Uncharacterized protein At5g42070 (MJC20.18), Arabidopsis thaliana

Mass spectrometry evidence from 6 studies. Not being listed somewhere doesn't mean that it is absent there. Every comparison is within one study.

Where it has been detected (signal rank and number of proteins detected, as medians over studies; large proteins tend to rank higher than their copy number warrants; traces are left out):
• leaf; #1100 of 1800 (3 studies, 520 to 1200)
• rosette; #1000 of 1600 (1 study)

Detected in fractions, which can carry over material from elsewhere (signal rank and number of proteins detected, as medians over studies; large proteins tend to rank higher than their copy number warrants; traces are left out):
• leaf, thylakoid membranes; #520 of 2000 (1 study)

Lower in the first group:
• rosette leaves of hydroponically grown Arabidopsis thaliana Col-0 plants; iron deficiency vs control: 3.6-fold (n=4)
• rosette leaves of hydroponically grown Arabidopsis thaliana Col-0 plants; simultaneous copper and iron deficiency vs control: 4.3-fold (n=4)
• whole Arabidopsis thaliana plants; var1-1 mutant vs wild type, under cold stress at 12 °C: 1.8-fold (n=3)